**Caenorhabditis elegans teg-1 (Tumorous Enhancer of Glp-1(Gf)) [Q9NAH3]**

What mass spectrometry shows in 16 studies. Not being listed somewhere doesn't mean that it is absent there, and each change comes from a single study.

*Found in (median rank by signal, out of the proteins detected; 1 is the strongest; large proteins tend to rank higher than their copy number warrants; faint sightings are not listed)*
- whole organism [#1700 of 4500 (5 studies, 1400 to 2100)]
- gonad [#1600 of 2700 (1 study)]
- whole animal [#2200 of 5200 (2 studies, 2100 to 2400)]
- young adult [#2900 of 5200 (2 studies, 2600 to 3200)]
- whole body [#2900 of 5100 (4 studies, 2100 to 3500)]

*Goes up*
- whole L1 larvae of Caenorhabditis elegans (wild type N2) | UV-B (60 mJ/cm2, 6 h) vs mock treatment | 1.7x (n=5)
- whole L1 larvae of Caenorhabditis elegans lin-52(n771) mutants | UV-B (60 mJ/cm2, 6 h) vs mock treatment | 1.6x (n=5)
- whole adult C. elegans worms | day 5 vs day 1 of adulthood, wild type | 2.8x (n=4)
- whole adult C. elegans worms | day 15 vs day 1 of adulthood, wild type | 2.1x (n=4)
- whole 4-day-old adult Caenorhabditis elegans EG1285 unc-47p::GFP GABAergic reporter worms | 200 µg/mL silica nanoparticles vs water mock control | 1.5x (n=6)

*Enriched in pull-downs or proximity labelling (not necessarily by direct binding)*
- streptavidin pull-downs of biotinylated proteins from whole Caenorhabditis elegans animals | DAF-16::TurboID pull-down in daf-2(e1370) vs control line pull-down | quantified only in DAF-16 daf-2 (n=3)